HP1BP3 Heterochromatin protein 1-binding protein 3, Gallus gallus

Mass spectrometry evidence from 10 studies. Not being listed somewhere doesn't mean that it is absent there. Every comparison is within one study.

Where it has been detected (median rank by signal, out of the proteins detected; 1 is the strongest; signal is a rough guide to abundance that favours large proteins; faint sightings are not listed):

• chondrogenic micromass culture	#210 of 5900 (1 study)
• bursa of Fabricius (Gallus gallus with Reticuloendotheliosis virus)	#260 of 5600 (1 study)
• embryonic fibroblasts	#380 of 2300 (1 study)
• brain	#650 of 6300 (1 study)
• DF-1 cells	#530 of 2800 (1 study)
• DT40 cells	#850 of 5100 (2 studies, 370 to 1300)
• DF-1 cells (Gallus gallus with Infectious bursal disease virus)	#660 of 2900 (1 study)
• liver	#1400 of 5300 (1 study)
• midbrain	#1800 of 5800 (1 study)

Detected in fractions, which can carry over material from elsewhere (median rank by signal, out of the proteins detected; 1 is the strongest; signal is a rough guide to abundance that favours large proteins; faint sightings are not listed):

• DT40 cells, chromatin	#150 of 4200 (1 study)

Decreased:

• chondrogenic micromass cultures from chicken embryonic limb bud chondroprogenitor cells | day 15 vs day 1 of chondrogenic culture | 1.8-fold (n=3)

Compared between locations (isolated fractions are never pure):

• Gallus gallus embryo cells | migrasomes (collagen) vs cell body | 3.4-fold lower (n=3)
• Gallus gallus embryo cells | migrasomes (trypsin) vs cell body | 2.6-fold lower (n=2)